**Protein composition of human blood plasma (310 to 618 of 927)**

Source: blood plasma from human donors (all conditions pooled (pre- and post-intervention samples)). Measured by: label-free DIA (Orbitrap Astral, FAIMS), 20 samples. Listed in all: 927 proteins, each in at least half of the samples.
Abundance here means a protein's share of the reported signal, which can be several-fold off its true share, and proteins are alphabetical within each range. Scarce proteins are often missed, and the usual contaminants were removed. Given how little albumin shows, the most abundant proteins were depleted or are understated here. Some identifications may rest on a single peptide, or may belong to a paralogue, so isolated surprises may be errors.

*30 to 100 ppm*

| gene | protein id | protein name |
| --- | --- | --- |
| ADAMTS13 | Q76LX8 | A disintegrin and metalloproteinase with thrombospondin motifs 13 |
| ADAMTSL4 | Q6UY14 | ADAMTS-like protein 4 |
| ALCAM | Q13740 | CD166 antigen |
| ANPEP | P15144 | Aminopeptidase N |
| CA2 | P00918 | Carbonic anhydrase 2 |
| CCDC126 | Q96EE4 | Coiled-coil domain-containing protein 126 |
| CCDC168 | Q8NDH2 | Leucine-rich repeat transmembrane protein CCDC168 |
| CFHR4 | Q92496 | Complement factor H-related protein 4 |
| CHL1 | O00533 | Neural cell adhesion molecule L1-like protein |
| CILP2 | Q8IUL8 | Cartilage intermediate layer protein 2 |
| CNTN1 | Q12860 | Contactin-1 |
| COL18A1 | P39060 | Collagen alpha-1(XVIII) chain |
| COMP | P49747 | Cartilage oligomeric matrix protein |
| CSF1R | P07333 | Macrophage colony-stimulating factor 1 receptor |
| CTSD | P07339 | Cathepsin D |
| DNAH5 | Q8TE73 | Dynein axonemal heavy chain 5 |
| DPP4 | P27487 | Dipeptidyl peptidase 4 |
| FAP | Q12884 | Prolyl endopeptidase FAP |
| FBN1 | P35555 | Fibrillin-1 |
| FCGR3A | P08637 | Low affinity immunoglobulin gamma Fc region receptor III-A |
| FSTL1 | Q12841 | Follistatin-related protein 1 |
| GGH | Q92820 | Gamma-glutamyl hydrolase |
| GP1BB | P13224 | Platelet glycoprotein Ib beta chain |
| GSTO1 | P78417 | Glutathione S-transferase omega-1 |
| H2AC4/H2AC11/H2AX/… | P04908 | Histone H2A type 1-B/E |
| HSP90B1 | P14625 | Endoplasmin |
| ICAM1 | P05362 | Intercellular adhesion molecule 1 |
| ICOSLG | O75144 | ICOS ligand |
| IGFBP3 | P17936 | Insulin-like growth factor-binding protein 3 |
| IGHV1-24 | A0A0C4DH33 | Immunoglobulin heavy variable 1-24 |
| IGHV3-23 | P01764 | Immunoglobulin heavy variable 3-23 |
| IGHV3-43 | A0A0B4J1X8 | Immunoglobulin heavy variable 3-43 |
| IGLL1 | P15814 | Immunoglobulin lambda-like polypeptide 1 |
| IGLV2-11 | P01706 | Immunoglobulin lambda variable 2-11 |
| ISLR | O14498 | Immunoglobulin superfamily containing leucine-rich repeat protein |
| LAMA1 | P25391 | Laminin subunit alpha-1 |
| LTF | P02788 | Lactotransferrin |
| MCAM | P43121 | Cell surface glycoprotein MUC18 |
| MDH1 | P40925 | Malate dehydrogenase, cytoplasmic |
| MINPP1 | Q9UNW1 | Multiple inositol polyphosphate phosphatase 1 |
| MSN | P26038 | Moesin |
| OAF | Q86UD1 | Out at first protein homolog |
| OLFM1 | Q99784 | Noelin |
| PEPD | P12955 | Xaa-Pro dipeptidase |
| PMF1 | Q6P1K2 | Polyamine-modulated factor 1 |
| PPIA | P62937 | Peptidyl-prolyl cis-trans isomerase A |
| PTX3 | P26022 | Pentraxin-related protein PTX3 |
| RARRES2 | Q99969 | Retinoic acid receptor responder protein 2 |
| SERPINA11 | Q86U17 | Serpin A11 |
| SH3KBP1 | Q96B97 | SH3 domain-containing kinase-binding protein 1 |
| SLCO1C1 | Q9NYB5 | Solute carrier organic anion transporter family member 1C1 |
| SOD3 | P08294 | Extracellular superoxide dismutase [Cu-Zn] |
| SPARCL1 | Q14515 | SPARC-like protein 1 |
| TDP1 | Q9NUW8 | Tyrosyl-DNA phosphodiesterase 1 |
| TLN1 | Q9Y490 | Talin-1 |
| TUBA1B | P68363 | Tubulin alpha-1B chain |
| VCL | P18206 | Vinculin |

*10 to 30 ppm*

| gene name | accession | name |
| --- | --- | --- |
| ABI3BP | Q7Z7G0 | Target of Nesh-SH3 |
| ACAN | P16112 | Aggrecan core protein |
| ADA2 | Q9NZK5 | Adenosine deaminase 2 |
| ADGRF5 | Q8IZF2 | Adhesion G protein-coupled receptor F5 |
| ADGRG6 | Q86SQ4 | Adhesion G-protein coupled receptor G6 |
| AGO2 | Q9UKV8 | Protein argonaute-2 |
| ALAD | P13716 | Delta-aminolevulinic acid dehydratase |
| ALDOB | P05062 | Fructose-bisphosphate aldolase B |
| ALPL | P05186 | Alkaline phosphatase, tissue-nonspecific isozyme |
| ANG | P03950 | Angiogenin |
| ANGPTL3 | Q9Y5C1 | Angiopoietin-related protein 3 |
| ANTXR1 | Q9H6X2 | Anthrax toxin receptor 1 |
| ANTXR2 | P58335 | Anthrax toxin receptor 2 |
| APEX2 | Q9UBZ4 | DNA-(apurinic or apyrimidinic site) endonuclease 2 |
| APLP1 | P51693 | Amyloid beta precursor like protein 1 |
| APOA5 | Q6Q788 | Apolipoprotein A-V |
| APP | P05067 | Amyloid-beta precursor protein |
| ARF3/ARF1 | P61204 | ADP-ribosylation factor 3 |
| ASGR2 | P07307 | Asialoglycoprotein receptor 2 |
| ATP1A3 | P13637 | Sodium/potassium-transporting ATPase subunit alpha-3 |
| ATP5F1B | P06576 | ATP synthase F(1) complex subunit beta, mitochondrial |
| ATP6V1G2 | O95670 | V-type proton ATPase subunit G 2 |
| AXL | P30530 | Tyrosine-protein kinase receptor UFO |
| B3GNT2 | Q9NY97 | N-acetyllactosaminide beta-1,3-N-acetylglucosaminyltransferase 2 |
| B4GAT1 | O43505 | Beta-1,4-glucuronyltransferase 1 |
| BLMH | Q13867 | Bleomycin hydrolase |
| BLVRB | P30043 | Flavin reductase (NADPH) |
| BPIFB1 | Q8TDL5 | BPI fold-containing family B member 1 |
| C1QTNF3 | Q9BXJ4 | Complement C1q tumor necrosis factor-related protein 3 |
| CACNA2D1 | P54289 | Voltage-dependent calcium channel subunit alpha-2/delta-1 |
| CADM1 | Q9BY67 | Cell adhesion molecule 1 |
| CALM1/CALM2/CALM3 | P0DP23 | Calmodulin-1 |
| CALR | P27797 | Calreticulin |
| CAMP | P49913 | Cathelicidin antimicrobial peptide |
| CAP1 | Q01518 | Adenylyl cyclase-associated protein 1 |
| CAPZB | P47756 | F-actin-capping protein subunit beta |
| CAVIN2 | O95810 | Caveolae-associated protein 2 |
| CCL14 | Q16627 | C-C motif chemokine 14 |
| CCL18 | P55774 | C-C motif chemokine 18 |
| CCN2 | P29279 | CCN family member 2 |
| CD109 | Q6YHK3 | CD109 antigen |
| CD163 | Q86VB7 | Scavenger receptor cysteine-rich type 1 protein M130 |
| CD248 | Q9HCU0 | Endosialin |
| CD55 | P08174 | Complement decay-accelerating factor |
| CDH1 | P12830 | Cadherin-1 |
| CDH2 | P19022 | Cadherin-2 |
| CFL1 | P23528 | Cofilin-1 |
| CHGA | P10645 | Chromogranin-A |
| CILP | O75339 | Cartilage intermediate layer protein 1 |
| CKB | P12277 | Creatine kinase B-type |
| CKMT1A | P12532 | Creatine kinase U-type, mitochondrial |
| CLSTN1 | O94985 | Calsyntenin-1 |
| COL11A2 | P13942 | Collagen alpha-2(XI) chain |
| COL1A2 | P08123 | Collagen alpha-2(I) chain |
| COL3A1 | P02461 | Collagen alpha-1(III) chain |
| COL6A1 | P12109 | Collagen alpha-1(VI) chain |
| CR2 | P20023 | Complement receptor type 2 |
| DAG1 | Q14118 | Dystroglycan 1 |
| DBH | P09172 | Dopamine beta-hydroxylase |
| DPEP2 | Q9H4A9 | Dipeptidase 2 |
| DPT | Q07507 | Dermatopontin |
| DSG2 | Q14126 | Desmoglein-2 |
| DYNLL1/DYNLL2 | P63167 | Dynein light chain 1, cytoplasmic |
| ENG | P17813 | Endoglin |
| ENO3 | P13929 | Beta-enolase |
| EPB41L2 | O43491 | Band 4.1-like protein 2 |
| EPSTI1 | Q96J88 | Epithelial-stromal interaction protein 1 |
| ERAP1 | Q9NZ08 | Endoplasmic reticulum aminopeptidase 1 |
| F7 | P08709 | Coagulation factor VII |
| FAH | P16930 | Fumarylacetoacetase |
| FAM3C | Q92520 | Protein FAM3C |
| FCGR3B | O75015 | Low affinity immunoglobulin gamma Fc region receptor III-B |
| FERMT3 | Q86UX7 | Fermitin family homolog 3 |
| FGFBP2 | Q9BYJ0 | Fibroblast growth factor-binding protein 2 |
| FGFR1 | P11362 | Fibroblast growth factor receptor 1 |
| FGL1 | Q08830 | Fibrinogen-like protein 1 |
| FLNA | P21333 | Filamin-A |
| FUCA1 | P04066 | Tissue alpha-L-fucosidase |
| FUCA2 | Q9BTY2 | Plasma alpha-L-fucosidase |
| GLIPR2 | Q9H4G4 | Golgi-associated plant pathogenesis-related protein 1 |
| GOLM1 | Q8NBJ4 | Golgi membrane protein 1 |
| GPNMB | Q14956 | Transmembrane glycoprotein NMB |
| H2AC20/H2AC18 | Q16777 | Histone H2A type 2-C |
| H2BC12/H2BC11/H2BC17/… | O60814 | Histone H2B type 1-K |
| H3C15 | Q71DI3 | Histone H3.2 |
| H4C1 | P62805 | Histone H4 |
| H6PD | O95479 | GDH/6PGL endoplasmic bifunctional protein |
| HEXB | P07686 | Beta-hexosaminidase subunit beta |
| HLA-A | P04439 | HLA class I histocompatibility antigen, A alpha chain |
| HLA-C | P10321 | HLA class I histocompatibility antigen, C alpha chain |
| HPRT1 | P00492 | Hypoxanthine-guanine phosphoribosyltransferase |
| HSP90AA1 | P07900 | Heat shock protein HSP 90-alpha |
| HSP90AB1 | P08238 | Heat shock protein HSP 90-beta |
| HSPA1A/HSPA1B | P0DMV8 | Heat shock 70 kDa protein 1A |
| HSPA8 | P11142 | Heat shock cognate 71 kDa protein |
| IGF1 | P05019 | Insulin-like growth factor 1 |
| IGF2R | P11717 | Cation-independent mannose-6-phosphate receptor |
| IGFBP1 | P08833 | Insulin-like growth factor-binding protein 1 |
| IGFBP4 | P22692 | Insulin-like growth factor-binding protein 4 |
| IGFBP5 | P24593 | Insulin-like growth factor-binding protein 5 |
| IGFBP6 | P24592 | Insulin-like growth factor-binding protein 6 |
| IGHV1-2 | P23083 | Immunoglobulin heavy variable 1-2 |
| IGHV1-45 | A0A0A0MS14 | Immunoglobulin heavy variable 1-45 |
| IGHV1-58 | A0A0C4DH39 | Immunoglobulin heavy variable 1-58 |
| IGHV2-26 | A0A0B4J1V2 | Immunoglobulin heavy variable 2-26 |
| IGHV2-70 | P01814 | Immunoglobulin heavy variable 2-70 |
| IGHV3-11 | P01762 | Immunoglobulin heavy variable 3-11 |
| IGHV4-28 | A0A0C4DH34 | Immunoglobulin heavy variable 4-28 |
| IGHV6-1 | A0A0B4J1U7 | Immunoglobulin heavy variable 6-1 |
| IGKV2-24 | A0A0C4DH68 | Immunoglobulin kappa variable 2-24 |
| IGLC2 | P0DOY2 | Immunoglobulin lambda constant 2 |
| IGLV1-36 | A0A0B4J1U3 | Immunoglobulin lambda variable 1-36 |
| IGLV1-44 | P01699 | Immunoglobulin lambda variable 1-44 |
| IGLV1-47 | P01700 | Immunoglobulin lambda variable 1-47 |
| IL1RL1 | Q01638 | Interleukin-1 receptor-like 1 |
| IL6ST | P40189 | Interleukin-6 receptor subunit beta |
| INHBC | P55103 | Inhibin beta C chain |
| ITGA2 | P17301 | Integrin alpha-2 |
| ITGB1 | P05556 | Integrin beta-1 |
| ITLN1 | Q8WWA0 | Intelectin-1 |
| KIT | P10721 | Mast/stem cell growth factor receptor Kit |
| LAMB1 | P07942 | Laminin subunit beta-1 |
| LAMP2 | P13473 | Lysosome-associated membrane glycoprotein 2 |
| LCN2 | P80188 | Neutrophil gelatinase-associated lipocalin |
| LIPC | P11150 | Hepatic triacylglycerol lipase |
| LMAN2 | Q12907 | Vesicular integral-membrane protein VIP36 |
| LRP1 | Q07954 | Prolow-density lipoprotein receptor-related protein 1 |
| LRP6 | O75581 | Low-density lipoprotein receptor-related protein 6 |
| LSAMP | Q13449 | Limbic system-associated membrane protein |
| LTA4H | P09960 | Leukotriene A-4 hydrolase |
| LTBP1 | Q14766 | Latent-transforming growth factor beta-binding protein 1 |
| MADCAM1 | Q13477 | Mucosal addressin cell adhesion molecule 1 |
| MAN2A1 | Q16706 | Alpha-mannosidase 2 |
| MAP2K7 | O14733 | Dual specificity mitogen-activated protein kinase kinase 7 |
| MARCO | Q9UEW3 | Macrophage receptor MARCO |
| MECP2 | P51608 | Methyl-CpG-binding protein 2 |
| MENT | Q9BUN1 | Protein MENT |
| MIF | P14174 | Macrophage migration inhibitory factor |
| MMP9 | P14780 | Matrix metalloproteinase-9 |
| MMRN2 | Q9H8L6 | Multimerin-2 |
| MRC1 | P22897 | Macrophage mannose receptor 1 |
| MRC2 | Q9UBG0 | C-type mannose receptor 2 |
| NAGLU | P54802 | Alpha-N-acetylglucosaminidase |
| NCAM2 | O15394 | Neural cell adhesion molecule 2 |
| NOM1 | Q5C9Z4 | Nucleolar MIF4G domain-containing protein 1 |
| NOTCH3 | Q9UM47 | Neurogenic locus notch homolog protein 3 |
| NRCAM | Q92823 | Neuronal cell adhesion molecule |
| OGN | P20774 | Mimecan |
| OIT3 | Q8WWZ8 | Oncoprotein-induced transcript 3 protein |
| OSMR | Q99650 | Oncostatin-M-specific receptor subunit beta |
| P4HB | P07237 | Protein disulfide-isomerase |
| PARK7 | Q99497 | Parkinson disease protein 7 |
| PCDH1 | Q08174 | Protocadherin-1 |
| PCSK9 | Q8NBP7 | Proprotein convertase subtilisin/kexin type 9 |
| PDIA3 | P30101 | Protein disulfide-isomerase A3 |
| PEBP4 | Q96S96 | Phosphatidylethanolamine-binding protein 4 |
| PGAM1 | P18669 | Phosphoglycerate mutase 1 |
| PGK1 | P00558 | Phosphoglycerate kinase 1 |
| PLA2G7 | Q13093 | Platelet-activating factor acetylhydrolase |
| PLEK | P08567 | Pleckstrin |
| PLXDC2 | Q6UX71 | Plexin domain-containing protein 2 |
| PODXL | O00592 | Podocalyxin |
| PPIB | P23284 | Peptidyl-prolyl cis-trans isomerase B |
| PRDX1 | Q06830 | Peroxiredoxin-1 |
| PRDX6 | P30041 | Peroxiredoxin-6 |
| PRG2 | P13727 | Bone marrow proteoglycan |
| PROCR | Q9UNN8 | Endothelial protein C receptor |
| PRPS2/PRPS1L1/PRPS1 | P11908 | Ribose-phosphate pyrophosphokinase 2 |
| PSAP | P07602 | Prosaposin |
| PTPRG | P23470 | Receptor-type tyrosine-protein phosphatase gamma |
| QPCT | Q16769 | Glutaminyl-peptide cyclotransferase |
| RAP1BL/RAP1B | A6NIZ1 | Ras-related protein Rap-1b-like protein |
| RNASE4 | P34096 | Ribonuclease 4 |
| ROBO4 | Q8WZ75 | Roundabout homolog 4 |
| S100A4 | P26447 | Protein S100-A4 |
| S100A6 | P06703 | Protein S100-A6 |
| S100A8 | P05109 | Protein S100-A8 |
| SDC1 | P18827 | Syndecan-1 |
| SELP | P16109 | P-selectin |
| SFTPB | P07988 | Pulmonary surfactant-associated protein B |
| SLC1A2 | P43004 | Excitatory amino acid transporter 2 |
| SLC1A3 | P43003 | Excitatory amino acid transporter 1 |
| SLC3A2 | P08195 | Amino acid transporter heavy chain SLC3A2 |
| SLC4A1 | P02730 | Band 3 anion transport protein |
| SLPI | P03973 | Antileukoproteinase |
| SOD1 | P00441 | Superoxide dismutase [Cu-Zn] |
| SPTA1 | P02549 | Spectrin alpha chain, erythrocytic 1 |
| SPTAN1 | Q13813 | Spectrin alpha chain, non-erythrocytic 1 |
| TAF3 | Q5VWG9 | Transcription initiation factor TFIID subunit 3 |
| TAGLN2 | P37802 | Transgelin-2 |
| TALDO1 | P37837 | Transaldolase |
| TBC1D30 | Q9Y2I9 | TBC1 domain family member 30 |
| TFRC | P02786 | Transferrin receptor protein 1 |
| TGFB1 | P01137 | Transforming growth factor beta-1 proprotein |
| TIMP2 | P16035 | Metalloproteinase inhibitor 2 |
| TKT | P29401 | Transketolase |
| TPI1 | P60174 | Triosephosphate isomerase |
| TRIO | O75962 | Triple functional domain protein |
| TUBB | P07437 | Tubulin beta chain |
| TUBB1 | Q9H4B7 | Tubulin beta-1 chain |
| TUBB4A | P04350 | Tubulin beta-4A chain |
| UBB/UBC/RPS27A/… | P0CG47 | Polyubiquitin-B |
| UBR5 | O95071 | E3 ubiquitin-protein ligase UBR5 |
| UMOD | P07911 | Uromodulin |
| USP1 | O94782 | Ubiquitin carboxyl-terminal hydrolase 1 |
| USP14 | P54578 | Ubiquitin carboxyl-terminal hydrolase 14 |
| WDR1 | O75083 | WD repeat-containing protein 1 |
| YWHAE | P62258 | 14-3-3 protein epsilon |
| YWHAZ | P63104 | 14-3-3 protein zeta/delta |

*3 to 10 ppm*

| gene name | protein id | description |
| --- | --- | --- |
| ACE | P12821 | Angiotensin-converting enzyme |
| AHSP | Q9NZD4 | Alpha-hemoglobin-stabilizing protein |
| ALDH1A1 | P00352 | Aldehyde dehydrogenase 1A1 |
| ARHGDIB | P52566 | Rho GDP-dissociation inhibitor 2 |
| CALU | O43852 | Calumenin |
| CNPY3 | Q9BT09 | Protein canopy homolog 3 |
| CNTN4 | Q8IWV2 | Contactin-4 |
| COL12A1 | Q99715 | Collagen alpha-1(XII) chain |
| COL6A2 | P12110 | Collagen alpha-2(VI) chain |
| CSPG4 | Q6UVK1 | Chondroitin sulfate proteoglycan 4 |
| CTSC | P53634 | Dipeptidyl peptidase 1 |
| ENPEP | Q07075 | Glutamyl aminopeptidase |
| EXTL2 | Q9UBQ6 | Exostosin-like 2 |
| GANAB | Q14697 | Neutral alpha-glucosidase AB |
| GSTP1 | P09211 | Glutathione S-transferase P |
| HEXA | P06865 | Beta-hexosaminidase subunit alpha |
| HYAL1 | Q12794 | Hyaluronidase-1 |
| IGFBP7 | Q16270 | Insulin-like growth factor-binding protein 7 |
| IGKV3D-20 | A0A0C4DH25 | Immunoglobulin kappa variable 3D-20 |
| IGKV5-2 | P06315 | Immunoglobulin kappa variable 5-2 |
| IGKV6-21 | A0A0C4DH24 | Immunoglobulin kappa variable 6-21 |
| IGKV6D-21 | A0A0A0MT36 | Immunoglobulin kappa variable 6D-21 |
| IGLV2-23 | P01705 | Immunoglobulin lambda variable 2-23 |
| IL6R | P08887 | Interleukin-6 receptor subunit alpha |
| ITGA11 | Q9UKX5 | Integrin alpha-11 |
| ITM2B | Q9Y287 | Integral membrane protein 2B |
| LAMA2 | P24043 | Laminin subunit alpha-2 |
| LAMP1 | P11279 | Lysosome-associated membrane glycoprotein 1 |
| NRP2 | O60462 | Neuropilin-2 |
| PAM | P19021 | Peptidyl-glycine alpha-amidating monooxygenase |
| PCDH12 | Q9NPG4 | Protocadherin-12 |
| PSMA7 | O14818 | Proteasome subunit alpha type-7 |
| PSMB1 | P20618 | Proteasome subunit beta type-1 |
| PTPRF | P10586 | Receptor-type tyrosine-protein phosphatase F |
| PTPRM | P28827 | Receptor-type tyrosine-protein phosphatase mu |
| RAB1A/RAB1C/RAB1B | P62820 | Ras-related protein Rab-1A |
| SMAD4 | Q13485 | Mothers against decapentaplegic homolog 4 |
| SVEP1 | Q4LDE5 | Sushi, von Willebrand factor type A, EGF and pentraxin domain-containing protein 1 |
| THBS3 | P49746 | Thrombospondin-3 |
| TPM4 | P67936 | Tropomyosin alpha-4 chain |
| TSKU | Q8WUA8 | Tsukushi |
| VNN1 | O95497 | Pantetheinase |
| YWHAH | Q04917 | 14-3-3 protein eta |